## Rattus norvegicus Hsbp1 Heat shock factor-binding protein 1

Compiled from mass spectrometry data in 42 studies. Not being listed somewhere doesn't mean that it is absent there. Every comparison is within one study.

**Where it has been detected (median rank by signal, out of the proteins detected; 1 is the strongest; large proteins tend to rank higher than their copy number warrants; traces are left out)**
- lung; rank 680 of 5100 (3 studies, 360 to 1900)
- brain; rank 790 of 3100 (6 studies, 580 to 1400)
- testis; rank 780 of 3000 (4 studies, 640 to 1800)
- cortical neurons; rank 1000 of 4700 (1 study)
- spleen; rank 860 of 2600 (1 study)
- bone marrow mesenchymal stromal cells; rank 1800 of 7300 (1 study)
- ependymal cells; rank 740 of 1100 (1 study)
- hippocampus; rank 1500 of 4400 (7 studies, 900 to 3000)
- INS-1 832/13 cells; rank 1300 of 3200 (1 study)
- kidney; rank 1500 of 4000 (6 studies, 1000 to 3600)
- glomerulus; rank 1900 of 6200 (1 study)
- nucleus accumbens; rank 1700 of 4600 (1 study)
- visual cortex; rank 1100 of 1900 (1 study)
- kidney tubules; rank 2100 of 5900 (1 study)
- neocortex; rank 1500 of 3300 (1 study)
- spinal cord; rank 2000 of 5500 (4 studies, 550 to 4200)
- INS-1 cells; rank 1800 of 4600 (1 study)
- cardiomyocytes; rank 1700 of 4000 (1 study)
- liver; rank 1500 of 2500 (4 studies, 960 to 2400)
- heart; rank 2000 of 4200 (5 studies, 1000 to 4600)
- PC12 cells; rank 2300 of 3700 (2 studies)
- medial prefrontal cortex; rank 2800 of 4500 (1 study)
- atrial cardiomyocytes; rank 2800 of 4400 (1 study)
- left ventricle; rank 3200 of 5400 (1 study)
- right ventricle; rank 3400 of 5300 (1 study)
- right atrium; rank 3700 of 5700 (1 study)
- left atrium; rank 3800 of 5600 (1 study)
- neurointermediate lobe of pituitary; rank 4300 of 7400 (2 studies, 3700 to 5000)
- NR8383 cells; rank 4100 of 6000 (1 study)

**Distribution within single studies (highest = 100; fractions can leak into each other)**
- brain 100, testis 68, lung 55, spleen 35, down to liver 14
- testis 100, lung 86, kidney 46

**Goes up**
- right cerebral cortex of adult rats | MCAO with 1 day reperfusion vs sham | 2.2-fold (n=4)

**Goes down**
- primary cells from DMBA-induced mammary tumours of female Wistar rats, expanded in culture | 3D spheroid culture vs 2D monolayer culture | 1.9-fold (n=5)

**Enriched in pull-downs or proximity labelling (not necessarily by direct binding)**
- GST-14-3-3 epsilon pull-downs from cortical neuron lysate of embryonic rats | wild-type 14-3-3 pull-down vs K49E mutant 14-3-3 pull-down, both with vehicle | quantified only in WT vehicle (n=3)

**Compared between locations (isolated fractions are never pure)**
- Rattus norvegicus | brain vs liver | 3.4-fold higher (n=3)
- Rattus norvegicus | kidney vs liver | 1.6-fold higher (n=3)
- Rattus norvegicus | liver vs brain | 7.4-fold lower (n=8, technical repeats)
- Rattus norvegicus | lung vs kidney | 1.7-fold higher (n=4)
- Rattus norvegicus | skeletal muscle vs heart | quantified only in heart (n=8, technical repeats)
- Rattus norvegicus | testis vs liver, both fresh frozen | 4.5-fold higher (n=4)
- Rattus norvegicus | testis vs kidney | 2.3-fold higher (n=4)
- Rattus norvegicus | testis vs liver | 3.1-fold higher (n=3)